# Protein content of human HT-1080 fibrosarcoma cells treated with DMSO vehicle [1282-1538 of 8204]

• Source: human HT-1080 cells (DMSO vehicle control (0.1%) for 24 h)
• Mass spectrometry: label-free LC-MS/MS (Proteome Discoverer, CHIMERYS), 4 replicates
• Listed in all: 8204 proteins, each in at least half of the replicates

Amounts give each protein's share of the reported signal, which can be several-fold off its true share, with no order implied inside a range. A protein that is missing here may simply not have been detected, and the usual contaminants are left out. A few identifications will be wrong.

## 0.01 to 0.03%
ATP-binding cassette sub-family D member 3 (ABCD3); Cytoplasmic aconitate hydratase (ACO1); Disintegrin and metalloproteinase domain-containing protein 10 (ADAM10); Disintegrin and metalloproteinase domain-containing protein 9 (ADAM9); Activity-dependent neuroprotector homeobox protein (ADNP); Aldehyde dehydrogenase X, mitochondrial (ALDH1B1); Anaphase-promoting complex subunit 7 (ANAPC7); Acidic leucine-rich nuclear phosphoprotein 32 family member A (ANP32A); Acidic leucine-rich nuclear phosphoprotein 32 family member B (ANP32B); AP-1 complex subunit gamma-1 (AP1G1); AP-2 complex subunit alpha-2 (AP2A2).
ADP-ribosylation factor 6 (ARF6); Asparagine synthetase [glutamine-hydrolyzing] (ASNS); ATPase family AAA domain-containing protein 3A (ATAD3A); Sodium/potassium-transporting ATPase subunit beta-1 (ATP1B1); V-type proton ATPase subunit E 1 (ATP6V1E1); Golgi-resident adenosine 3',5'-bisphosphate 3'-phosphatase (BPNT2); Calpastatin (CAST); Parafibromin (CDC73); CDK5 regulatory subunit-associated protein 3 (CDK5RAP3); Cyclin-dependent kinase 9 (CDK9); Cold-inducible RNA-binding protein (CIRBP).
Mitochondrial disaggregase (CLPB); Putative lipid scramblase CLPTM1 (CLPTM1); 2',3'-cyclic-nucleotide 3'-phosphodiesterase (CNP); Coatomer subunit zeta-1 (COPZ1); Carboxypeptidase D (CPD); Cleavage and polyadenylation specificity factor subunit 2 (CPSF2); Cleavage and polyadenylation specificity factor subunit 7 (CPSF7); Tyrosine-protein kinase CSK (CSK); Casein kinase II subunit beta (CSNK2B); Beta-catenin-like protein 1 (CTNNBL1); Cullin-1 (CUL1).
Discoidin, CUB and LCCL domain-containing protein 2 (DCBLD2); N(G),N(G)-dimethylarginine dimethylaminohydrolase 1 (DDAH1); D-dopachrome decarboxylase (DDT); 7-dehydrocholesterol reductase (DHCR7); Pre-mRNA-splicing factor ATP-dependent RNA helicase DHX16 (DHX16); ATP-dependent RNA helicase DHX8 (DHX8); Disco-interacting protein 2 homolog B (DIP2B); Dynein axonemal assembly factor 5 (DNAAF5); Dipeptidyl peptidase 3 (DPP3); Endothelin-converting enzyme 1 (ECE1); Ethylmalonyl-CoA decarboxylase (ECHDC1).
Elongin-B (ELOB); Emerin (EMD); Endoplasmic reticulum aminopeptidase 1 (ERAP1); RNA-binding protein EWS (EWSR1); Exosome complex component RRP4 (EXOSC2); Fanconi anemia group D2 protein (FANCD2); Peptidyl-prolyl cis-trans isomerase FKBP1A (FKBP1A); Peptidyl-prolyl cis-trans isomerase FKBP9 (FKBP9); Fibronectin (FN1); Protein furry homolog-like (FRYL); Alpha-(1,6)-fucosyltransferase (FUT8).
UDP-glucose 4-epimerase (GALE); Nucleolar GTP-binding protein 2 (GNL2); Golgin subfamily A member 3 (GOLGA3); Golgin subfamily A member 4 (GOLGA4); Glutathione reductase, mitochondrial (GSR); Glutathione S-transferase kappa 1 (GSTK1); Histone H1.10 (H1-10); E3 ubiquitin-protein ligase HECTD1 (HECTD1); Heterogeneous nuclear ribonucleoprotein A1 (HNRNPA1); Heat shock 70 kDa protein 4L (HSPA4L); Protein Red (IK).
Scaffold protein ILK (ILK); Kinesin-like protein KIF2A (KIF2A); Importin subunit alpha-4 (KPNA3); Laminin subunit beta-1 (LAMB1); Cytosol aminopeptidase (LAP3); Galectin-3-binding protein (LGALS3BP); DNA ligase 3 (LIG3); Leucyl-cystinyl aminopeptidase (LNPEP); Leucine-rich repeat flightless-interacting protein 1 (LRRFIP1); Lanosterol synthase (LSS); Luc7-like protein 3 (LUC7L3).
Mitotic spindle assembly checkpoint protein MAD2A (MAD2L1); Methionine adenosyltransferase 2 subunit beta (MAT2B); Methionine aminopeptidase 1 (METAP1); Double-strand break repair protein MRE11 (MRE11); Small ribosomal subunit protein mS26 (MRPS26); Small ribosomal subunit protein uS9m (MRPS9); Nucleosome assembly protein 1-like 4 (NAP1L4); NADH dehydrogenase [ubiquinone] 1 alpha subcomplex subunit 9, mitochondrial (NDUFA9); E3 ubiquitin-protein ligase NEDD4-like (NEDD4L); MKI67 FHA domain-interacting nucleolar phosphoprotein (NIFK); Omega-amidase NIT2 (NIT2).
Nucleolar protein 14 (NOP14); NAD(P)H dehydrogenase [quinone] 1 (NQO1); Nardilysin (NRDC); NSFL1 cofactor p47 (NSFL1C); Nucleobindin-1 (NUCB1); Nucleoporin Nup37 (NUP37); Nuclear pore complex protein Nup85 (NUP85); Nuclear pore complex protein Nup88 (NUP88); Nuclear transport factor 2 (NUTF2); OCIA domain-containing protein 2 (OCIAD2); Serine/threonine-protein kinase OSR1 (OXSR1).
RNA polymerase II-associated factor 1 homolog (PAF1); p21-activated protein kinase-interacting protein 1 (PAK1IP1); PALM2-AKAP2 fusion protein (PALM2AKAP2); Poly(A)-specific ribonuclease PARN (PARN); 2',5'-phosphodiesterase 12 (PDE12); Protein disulfide-isomerase A5 (PDIA5); Phosphatidylinositol transfer protein beta isoform (PITPNB); Polymerase delta-interacting protein 3 (POLDIP3); DNA-directed RNA polymerase I subunit RPA2 (POLR1B); DNA-directed RNA polymerases I, II, and III subunit RPABC3 (POLR2H); Serine/threonine-protein phosphatase 6 regulatory subunit 3 (PPP6R3).
cAMP-dependent protein kinase type II-alpha regulatory subunit (PRKAR2A); U4/U6 small nuclear ribonucleoprotein Prp31 (PRPF31); Protein PRRC2A (PRRC2A); Proteasome subunit alpha type-3 (PSMA3); Small ribosomal subunit protein mS39 (PTCD3); Tyrosine-protein phosphatase non-receptor type 23 (PTPN23); Peptidyl-tRNA hydrolase 2, mitochondrial (PTRH2); Pyrroline-5-carboxylate reductase 2 (PYCR2); Ras-related protein Rab-1B (RAB1B); Ras-related protein Rab-21 (RAB21); Ras-related protein Rap-1b (RAP1B).
Rap1 GTPase-GDP dissociation stimulator 1 (RAP1GDS1); RNA-binding protein 10 (RBM10); RNA-binding protein 26 (RBM26); RNA-binding protein 28 (RBM28); Reticulocalbin-2 (RCN2); Rho-related GTP-binding protein RhoG (RHOG); Regulator of microtubule dynamics protein 1 (RMDN1); E3 ubiquitin-protein ligase BRE1B (RNF40); Ribosome production factor 2 homolog (RPF2); Phosphatidylinositol-3-phosphatase SAC1 (SACM1L); SAP domain-containing ribonucleoprotein (SARNP).
Serine--tRNA ligase, mitochondrial (SARS2); Lysosome membrane protein 2 (SCARB2); Sterol carrier protein 2 (SCP2); Protein transport protein Sec23B (SEC23B); Serpin B5 (SERPINB5); Splicing factor 1 (SF1); Splicing factor 3A subunit 2 (SF3A2); SH3 domain-binding glutamic acid-rich-like protein 3 (SH3BGRL3); Signal-induced proliferation-associated 1-like protein 3 (SIPA1L3); Sodium-dependent phosphate transporter 1 (SLC20A1); Mitochondrial 2-oxoglutarate/malate carrier protein (SLC25A11).
Mitochondrial glutamate carrier 1 (SLC25A22); SWI/SNF complex subunit SMARCC2 (SMARCC2); Small nuclear ribonucleoprotein F (SNRPF); Sorting nexin-2 (SNX2); Serine palmitoyltransferase 1 (SPTLC1); SRSF protein kinase 1 (SRPK1); Serine/arginine repetitive matrix protein 1 (SRRM1); Metalloreductase STEAP3 (STEAP3); TBC1 domain family member 15 (TBC1D15); Dimethyladenosine transferase 2, mitochondrial (TFB2M); Protein TFG (TFG).
THO complex subunit 1 (THOC1); Tight junction protein 1 (TJP1); 182 kDa tankyrase-1-binding protein (TNKS1BP1); Thymidylate synthase (TYMS); Uveal autoantigen with coiled-coil domains and ankyrin repeats (UACA); NEDD8-activating enzyme E1 catalytic subunit (UBA3); Ubiquitin-conjugating enzyme E2 L3 (UBE2L3); (E3-independent) E2 ubiquitin-conjugating enzyme (UBE2O); Nucleolar pre-ribosomal-associated protein 1 (URB1); Ubiquitin carboxyl-terminal hydrolase 15 (USP15); Ubiquitin carboxyl-terminal hydrolase 39 (USP39).
U3 small nucleolar RNA-associated protein 4 homolog (UTP4); U3 small nucleolar RNA-associated protein 6 homolog (UTP6); WD repeat-containing protein 3 (WDR3); WD repeat-containing protein 75 (WDR75).

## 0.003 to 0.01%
ATPase family gene 2 protein homolog A (AFG2A); A-kinase anchor protein 13 (AKAP13); Aldo-keto reductase family 1 member A1 (AKR1A1); Fructose-bisphosphate aldolase C (ALDOC); ADP-ribosylation factor-like protein 1 (ARL1); Armadillo repeat-containing protein 8 (ARMC8); Outer mitochondrial transmembrane helix translocase (ATAD1); Atlastin-3 (ATL3); ATP synthase peripheral stalk subunit F6, mitochondrial (ATP5PF); Large proline-rich protein BAG6 (BAG6); Dual E2 ubiquitin-conjugating enzyme/E3 ubiquitin-protein ligase BIRC6 (BIRC6); Catalase (CAT); CUGBP Elav-like family member 1 (CELF1); Cell surface hyaluronidase CEMIP2 (CEMIP2).
Calponin-2 (CNN2); Protein canopy homolog 2 (CNPY2); COP9 signalosome complex subunit 3 (COPS3); Casein kinase II subunit alpha' (CSNK2A2); Cleavage stimulation factor subunit 1 (CSTF1); Cytochrome b5 type B (CYB5B); Drebrin-like protein (DBNL); Pre-mRNA-splicing factor ATP-dependent RNA helicase PRP16 (DHX38); DnaJ homolog subfamily C member 3 (DNAJC3); Cytoplasmic dynein 1 light intermediate chain 2 (DYNC1LI2); Epoxide hydrolase 1 (EPHX1); Erbin (ERBIN); Erlin-1 (ERLIN1); Gem-associated protein 4 (GEMIN4).
GRB10-interacting GYF protein 2 (GIGYF2); Glucosamine-6-phosphate deaminase 1 (GNPDA1); Golgi integral membrane protein 4 (GOLIM4); HBS1-like protein (HBS1L); Lysine-specific histone demethylase 1A (KDM1A); Importin subunit alpha-5 (KPNA1); U6 snRNA-associated Sm-like protein LSm8 (LSM8); Acyl-protein thioesterase 1 (LYPLA1); Cation-dependent mannose-6-phosphate receptor (M6PR); [F-actin]-monooxygenase MICAL2 (MICAL2); Neprilysin (MME); Matrix metalloproteinase-14 (MMP14); Small ribosomal subunit protein mS23 (MRPS23); Microtubule cross-linking factor 1 (MTCL1).
Myeloid-derived growth factor (MYDGF); Myosin regulatory light chain 12B (MYL12B); NBAS subunit of NRZ tethering complex (NBAS); NPC intracellular cholesterol transporter 1 (NPC1); Nucleoporin NUP35 (NUP35); Prolyl 4-hydroxylase subunit alpha-2 (P4HA2); Bifunctional 3'-phosphoadenosine 5'-phosphosulfate synthase 1 (PAPSS1); Pericentriolar material 1 protein (PCM1); 28 kDa heat- and acid-stable phosphoprotein (PDAP1); GPI-anchor transamidase component PIGS (PIGS); GDP-fucose protein O-fucosyltransferase 1 (POFUT1); Proteasome subunit beta type-6 (PSMB6); Prostaglandin E synthase (PTGES); Tyrosine-protein phosphatase non-receptor type 11 (PTPN11).
Paxillin (PXN); Sulfhydryl oxidase 2 (QSOX2); Retinoblastoma-associated protein (RB1); RNA-binding protein 12B (RBM12B); Protein RER1 (RER1); E3 ubiquitin-protein ligase RNF213 (RNF213); Remodeling and spacing factor 1 (RSF1); Ras suppressor protein 1 (RSU1); Sacsin (SACS); Superkiller complex protein 8 (SKIC8); SAFB-like transcription modulator (SLTM); U1 small nuclear ribonucleoprotein A (SNRPA); Small nuclear ribonucleoprotein E (SNRPE); Sorting nexin-3 (SNX3).
Sorting nexin-5 (SNX5); Superoxide dismutase [Cu-Zn] (SOD1); Spartin (SPART); Syntaxin-binding protein 3 (STXBP3); Nucleolysin TIAR (TIAL1); Transmembrane 9 superfamily member 4 (TM9SF4); Transmembrane emp24 domain-containing protein 7 (TMED7); Transportin-3 (TNPO3); Mitochondrial import receptor subunit TOM34 (TOMM34); Tropomyosin alpha-1 chain (TPM1); Gamma-tubulin complex component 2 (TUBGCP2); Ubiquitin carboxyl-terminal hydrolase 24 (USP24); Ubiquitin carboxyl-terminal hydrolase 4 (USP4); Synaptic vesicle membrane protein VAT-1 homolog (VAT1).
Intermembrane lipid transfer protein VPS13C (VPS13C); WD repeat-containing protein 46 (WDR46); Zinc finger CCCH domain-containing protein 11A (ZC3H11A); Zinc finger Ran-binding domain-containing protein 2 (ZRANB2).